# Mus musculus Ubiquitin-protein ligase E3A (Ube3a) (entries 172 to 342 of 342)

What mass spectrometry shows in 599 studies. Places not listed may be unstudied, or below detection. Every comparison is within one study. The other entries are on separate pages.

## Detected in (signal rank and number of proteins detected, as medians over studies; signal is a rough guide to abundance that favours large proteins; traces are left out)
• Hepa 1-6 cells — rank 2500 of 7800 (1 study)
• blood plasma — rank 1400 of 2400 (1 study)
• bone marrow-derived macrophages — rank 2200 of 6200 (7 studies, 1100 to 2700)
• C2C12 cells — rank 2200 of 6100 (2 studies, 1800 to 2600)
• paw skin — rank 2400 of 6900 (2 studies, 2300 to 2400)
• muscle stem cells — rank 2200 of 5900 (2 studies, 1900 to 2500)
• reprogrammed hepatocytes — rank 1800 of 3800 (1 study)
• peritoneal exudate cells — rank 2000 of 4700 (1 study)
• spermatogonia — rank 2500 of 7300 (1 study)
• Hoxb8 progenitor cells — rank 2000 of 4800 (1 study)
• cultured microglia — rank 2500 of 7000 (1 study)
• liver — rank 2100 of 5200 (68 studies, middle half 1700 to 2500)
• tail tendon — rank 1400 of 2300 (1 study)
• spinal cord — rank 1700 of 3500 (3 studies, 1600 to 2100)
• peritoneal mast cells — rank 2000 of 4700 (1 study)
• pancreas — rank 2500 of 7000 (3 studies, 1700 to 3000)
• muscle — rank 1800 of 3500 (2 studies, 1600 to 2000)
• marginal zone B cells — rank 2100 of 4900 (1 study)
• splenic marginal zone B cells — rank 2100 of 4900 (1 study)
• liver endothelial cells — rank 1900 of 4100 (1 study)
• dentate gyrus granule cell layer — rank 1900 of 3700 (1 study)
• osteoclasts — rank 1800 of 3400 (1 study)
• colon — rank 2600 of 7500 (5 studies, 2000 to 3900)
• triceps brachii muscle — rank 1400 of 2000 (1 study)
• subcutaneous adipose tissue — rank 2400 of 6200 (2 studies, 1900 to 2900)
• spleen T cells — rank 1800 of 3300 (1 study)
• BV-2 cells — rank 2400 of 6200 (3 studies, 1700 to 2600)
• kidney tubules — rank 2400 of 6100 (2 studies, 2100 to 2700)
• sciatic nerve — rank 2500 of 6400 (5 studies, 1200 to 3000)
• bone marrow neutrophils — rank 2000 of 4000 (3 studies, 1600 to 2200)
• C2C12 myotubes — rank 1900 of 3700 (4 studies, 860 to 2300)
• peripheral nerve — rank 1700 of 2900 (1 study)
• oocytes and preimplantation embryos — rank 1600 of 2600 (1 study)
• astrocytes — rank 2600 of 6800 (2 studies, 2400 to 2800)
• alveolar macrophages — rank 2000 of 4000 (1 study)
• mIMCD-3 cells — rank 2200 of 5100 (2 studies, 2200 to 2300)
• mixed forebrain culture — rank 1800 of 3300 (1 study)
• mammary tumor cells — rank 1700 of 2700 (1 study)
• Hoxb8-derived macrophages — rank 2300 of 5100 (2 studies, 2000 to 2600)
• distal colon — rank 2500 of 6000 (1 study)
• Paneth cells (Mus musculus with Salmonella enterica) — rank 2200 of 4600 (1 study)
• Paneth cells — rank 2200 of 4600 (1 study)
• jejunum — rank 2800 of 7600 (2 studies, 2700 to 2900)
• spinal cord macrophages — rank 2900 of 8400 (1 study)
• J774A.1 cells — rank 2500 of 5900 (1 study)
• proximal colon — rank 2500 of 5900 (1 study)
• thoracic aorta — rank 2900 of 7900 (1 study)
• hippocampal CA pyramidal cell layer — rank 2000 of 3800 (1 study)
• small cell lung cancer cells — rank 2400 of 5700 (1 study)
• cortical cultures — rank 2100 of 4200 (1 study)
• subcutaneous white adipose tissue — rank 2500 of 6100 (3 studies, 1700 to 3700)
• activated T cells — rank 1500 of 2300 (1 study)
• ileum — rank 2500 of 6100 (1 study)
• pancreatic cancer organoids — rank 2300 of 5100 (1 study)
• morula — rank 1900 of 3300 (3 studies, 890 to 2100)
• tibialis anterior muscle — rank 1800 of 3000 (1 study)
• cortical thymic epithelial cells — rank 1800 of 2900 (1 study)
• alveolar type 2 cells — rank 2000 of 3700 (1 study)
• colon (Mus musculus with Citrobacter rodentium) — rank 2300 of 4700 (1 study)
• peritoneal macrophages — rank 2800 of 6800 (1 study)
• forepaw — rank 2000 of 3500 (1 study)
• quadriceps muscle — rank 1900 of 3100 (3 studies, 890 to 1900)
• RAW264.7 cells (Mus musculus with Streptococcus suis) — rank 1800 of 2800 (1 study)
• liver-recruited macrophages — rank 2300 of 4600 (1 study)
• visceral adipose tissue — rank 2700 of 6300 (2 studies, 2500 to 3000)
• blood myeloid cells — rank 2700 of 6000 (1 study)
• calvarial osteoblasts — rank 2400 of 4800 (1 study)
• lung neutrophils — rank 2200 of 4000 (2 studies, 1900 to 2500)
• Pfa1 embryonic fibroblasts — rank 1800 of 2800 (1 study)
• GT1-7 cells — rank 2100 of 3700 (1 study)
• macrophages — rank 2600 of 5500 (2 studies, 2600 to 2700)
• mast cells — rank 2900 of 6600 (1 study)
• blastocyst — rank 2500 of 5100 (2 studies, 2500 to 2600)
• NCU10K cells — rank 2100 of 3600 (1 study)
• cancer-associated fibroblasts — rank 2600 of 5500 (1 study)
• cortical cultures (Mus musculus with Human alphaherpesvirus 1) — rank 2300 of 4100 (1 study)
• granulosa cells — rank 2000 of 3200 (1 study)
• submandibular gland — rank 2300 of 3900 (1 study)
• CLU177 cells — rank 2300 of 4100 (1 study)
• hepatocytes — rank 3200 of 7600 (3 studies, 1900 to 3700)
• skin fibroblasts — rank 2700 of 5400 (1 study)
• Pfa1 cells — rank 2400 of 4100 (1 study)
• glomerular endothelial cells — rank 2400 of 4000 (1 study)
• Y1 cells — rank 2200 of 3400 (1 study)
• blood basophils — rank 2300 of 3700 (1 study)
• bone marrow-derived dendritic cells — rank 2200 of 3200 (1 study)
• bone marrow monocytes — rank 2500 of 4100 (1 study)
• mesangial cells — rank 2300 of 3500 (1 study)
• pancreatic cancer cells — rank 3300 of 7100 (1 study)
• microglia — rank 3100 of 6100 (8 studies, middle half 2300 to 3100)
• forearm bone — rank 3200 of 6400 (1 study)
• splenic red pulp macrophages — rank 3200 of 6400 (1 study)
• Hoxb8-derived neutrophils — rank 2500 of 3900 (1 study)
• sublingual gland — rank 2500 of 3900 (1 study)
• calvaria — rank 2700 of 4600 (1 study)
• CGR8 cells — rank 3200 of 6000 (1 study)
• femur — rank 3300 of 6200 (1 study)
• cecum — rank 2700 of 4200 (1 study)
• primary myoblasts — rank 3200 of 6000 (1 study)
• aorta — rank 2800 of 4600 (2 studies, 2700 to 2900)
• brain endothelial cells — rank 3300 of 5800 (2 studies, 3000 to 3500)
• pelvis — rank 3400 of 6100 (1 study)
• small intestine epithelium — rank 3100 of 4900 (1 study)
• colon epithelium (Mus musculus with Citrobacter rodentium) — rank 4100 of 6300 (1 study)
• intestinal epithelial cells — rank 4600 of 7300 (1 study)

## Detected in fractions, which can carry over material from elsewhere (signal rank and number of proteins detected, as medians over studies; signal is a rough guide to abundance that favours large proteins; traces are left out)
• gastrocnemius muscle, soluble fraction — rank 280 of 4300 (1 study)
• T-cell blasts, exosomes — rank 560 of 3100 (1 study)
• T-cell blasts, T-cell immunological synaptosomes — rank 660 of 3300 (1 study)
• cerebral cortex, synaptoneurosomes — rank 1100 of 8600 (1 study)
• primary myoblasts, cytoplasm — rank 760 of 3800 (1 study)
• SCLC cells, extracellular vesicles — rank 660 of 2300 (1 study)
• cerebral cortex, cytosol — rank 1300 of 8200 (1 study)
• hippocampus, cytosol — rank 1300 of 7800 (1 study)
• cortical neuron soma, soma — rank 1300 of 5800 (1 study)
• bone marrow, cytoplasm — rank 1500 of 7300 (1 study)
• early differentiated embryonic stem cells, chromatin — rank 1100 of 4200 (1 study)
• epiblast stem cells, chromatin — rank 1100 of 4000 (1 study)
• heart left ventricle, soluble fraction — rank 1400 of 5500 (1 study)
• liver, cytoplasm — rank 1500 of 6600 (1 study)
• MH-S cells, extracellular vesicles — rank 1200 of 4300 (1 study)
• small intestinal epithelial cells, cytosol — rank 1400 of 4900 (1 study)
• C2C12 cells, cytoplasm — rank 2000 of 6900 (1 study)

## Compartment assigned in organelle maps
• cytoplasm — liver

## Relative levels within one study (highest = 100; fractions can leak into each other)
• thymus 100, spleen 74, kidney 8
• fractions of neural stem cells: cytosol 100, whole 55, nucleus 10
• fractions of 4T1 cells: small extracellular vesicles 100, large extracellular vesicles 97, 2800 g pellet 70, blebbisomes 44, down to motile vesicles 8

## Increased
• splenic CD23+ B cells from mice, purified and stimulated in vitro | TLR9 ligand added vs none, in wild-type B cells stimulated with anti-IgM and anti-CD40 | 1.3-fold (n=4)
• splenic CD23+ B cells from mice, purified and stimulated in vitro | TLR9 ligand added vs none, in Rock1 knockout B cells stimulated with anti-IgM and anti-CD40 | 1.3-fold (n=4)
• mouse E14Tg2a embryonic stem cells | serum/LIF steady state vs 2iL ground state | 1.6-fold (n=3)

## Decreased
• blastocysts from C57BL/6J female x PWK/PhJ male mice, cultured in vitro from 8-cell embryos vs full-grown oocytes of C57BL/6J female mice | blastocyst vs full-grown oocyte | 5.1-fold (n=2)
• EpCAM+ colonic epithelial cells sorted from distal colon of C57BL/6 mice | wild-type C. rodentium-attached cells (6 dpi) vs uninfected | 1.4-fold (n=3)
• EpCAM+ colonic epithelial cells sorted from distal colon of C57BL/6 mice | CRM12 C. rodentium-attached cells (6 dpi) vs uninfected | 1.6-fold (n=3)
• mouse embryonic fibroblasts and early iPSC colonies during reprogramming with Yamanaka factors | CYLD-deficient vs wild-type, day 3 of reprogramming | 1.5-fold (n=3)
• mouse embryonic fibroblasts and early iPSC colonies during reprogramming with Yamanaka factors | CYLD-deficient vs wild-type, day 4 of reprogramming | 1.6-fold (n=3)
• immortalized mouse embryonic fibroblasts | Lonp1 siRNA knockdown (48 h) vs non-targeting siRNA | 1.7-fold (n=3)
• immortalized mouse embryonic fibroblasts | Clpp knockout plus Lonp1 knockdown vs control | 2.2-fold (n=3)
• kidney of adult mice | unilateral ureteral obstruction vs sham operation | 1.6-fold (n=5)
• cultured primary mouse mast cells | IgE and IL-4 vs untreated | 1.6-fold (n=4)
• mouse embryonic fibroblast (MEF) cells | osmotic stress (sucrose 450 mosm/L, 24 h) vs control medium, both mock transfected | 2.7-fold (n=5)
• mouse embryonic fibroblast (MEF) cells | osmotic stress (sucrose 450 mosm/L, 24 h) vs control medium, both Bpgm knockdown | 2.1-fold (n=5)
• oocytes isolated from mouse ovaries | postnatal day 15 vs day 10 | 1.6-fold (n=6)

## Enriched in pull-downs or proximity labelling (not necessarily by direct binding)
• anti-AP-2α pull-downs from embryonic mouse telencephalon (cortex) lysates vs anti-IgG pull-downs from embryonic mouse telencephalon (cortex) lysates | AP-2α pull-down vs control IgG | quantified only in AP-2α pull-down (n=5)
• anti-FLAG pull-downs from Eif4a2-knockout mouse embryonic stem cells | FLAG-Eif4a2 PTC pull-down vs empty FLAG vector | quantified only in Eif4a2 PTC (n=3)
• acyl-biotin exchange pull-downs from immortalized mouse bone marrow-derived macrophages | hydroxylamine-treated vs no-hydroxylamine control, untreated cells | 2.6-fold (n=3)
• anti-HA lysosome immunoprecipitates from mouse Neuro-2a neuroblastoma cells | TMEM192-3xHA anti-HA LysoIP vs untagged background, cells without human APOE | 150-fold (n=3)
• anti-HA lysosome immunoprecipitates from mouse Neuro-2a neuroblastoma cells | TMEM192-3xHA anti-HA LysoIP vs untagged background, cells expressing human APOE3 | 200-fold (n=3)
• anti-FLAG pull-downs from cultured mouse primary neurons | FLAG-Egr1-uORF pull-down vs NIF control pull-down, without cLTP | 4.2-fold (n=3)
• anti-FLAG pull-downs from cultured mouse primary neurons | FLAG-Egr1-uORF pull-down vs NIF control pull-down, with 1 h cLTP | 3.9-fold (n=3)
• streptavidin pull-downs from striatum of adult mice with APEX2 expressed in dopaminergic neurons | APEX2 labeling vs APEX2-negative control | quantified only in Str APEX2 (n=4)
• streptavidin pull-downs from ventral midbrain of adult mice with APEX2 expressed in dopaminergic neurons | APEX2 labeling vs APEX2-negative control | quantified only in VM APEX2 (n=4)

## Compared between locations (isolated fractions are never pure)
• extracellular vesicles from mouse 4T1 breast cancer cells | MoVes vs small EVs | 8.1-fold lower (n=3)
• extracellular vesicles from mouse 4T1 breast cancer cells | MoVes vs large EVs | 9.5-fold lower (n=3)
• Mus musculus | brain capillary fraction vs whole brain lysate | 2.4-fold lower (n=4)
• Mus musculus | isolated brain endothelial cells vs full brain tissue | 3.1-fold lower (n=4)
• Mus musculus | GFP-positive interneurons vs GFP-negative cells, both from sham mice | 1.8-fold higher (n=6)
• FACS-sorted cells from mouse embryonic stem cell-derived gastruloids | BFP-positive vs reporter-negative cells | 1.5-fold lower (n=3)
• Mus musculus | kidney vs brain | 1.5-fold lower (n=2)
• heart tissue of mice | left atrium vs left ventricle | 1.5-fold higher (n=3)
• Mus musculus | liver vs brain | 1.3-fold lower (n=2)
• mouse neural stem cells | nucleus vs whole cell input | 5.8-fold lower (n=4)
• mouse neural stem cells | nucleus vs cytosol | 11-fold lower (n=4)
• Mus musculus | podocytes vs endothelial cells | 1.6-fold higher (n=5)
• Mus musculus T-cell blasts | TIS vs parental cell lysate | 1.9-fold higher (n=3)
• Mus musculus T-cell blasts | exosomes vs parental cell lysate | 8.4-fold higher (n=3)
• Mus musculus T-cell blasts | TIS vs parental cell lysate | 5.7-fold higher (n=3)

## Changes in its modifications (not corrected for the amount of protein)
• S739 phosphorylation (O08759): hippocampus of adult male C57BL/6N mice | pilocarpine-induced status epilepticus vs mock treatment, both 4 h after, diazepam given to both | 1.3-fold higher (n=4)
• S8 phosphorylation (O08759): mouse Ba/F3 pro-B cells expressing JAK2 | JAK2 V617F vs wild-type JAK2, both untreated | 3-fold higher (n=4)
• S8 phosphorylation (O08759): mouse Ba/F3 pro-B cells expressing JAK2 | EPO vs untreated, wild-type JAK2 | 2.2-fold higher (n=4)
• S8 phosphorylation (O08759): mouse embryonic stem cells (E14TG2a) differentiated towards epiblast-like cells | 72 h of epiblast-like cell induction vs untreated | 2.3-fold higher (n=4)
• S8 phosphorylation (O08759): quiescent primary lung fibroblasts from mice, grown to confluence in culture | 32 °C vs 37 °C, both in 350 mOsm/l medium | 2.1-fold lower (n=2)